Title: LOC100797748 Eukaryotic translation initiation factor 3 subunit E, Glycine max

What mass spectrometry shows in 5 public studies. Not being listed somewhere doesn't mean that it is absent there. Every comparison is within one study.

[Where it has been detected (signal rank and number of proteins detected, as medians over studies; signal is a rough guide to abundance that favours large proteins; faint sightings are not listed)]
  radicle [#830 of 3100 (1 study)]
  alternative protein food [#1200 of 4300 (1 study)]
  tofu [#850 of 1300 (1 study)]
  root [#1900 of 5500 (1 study)]
  leaf [#4300 of 7200 (1 study)]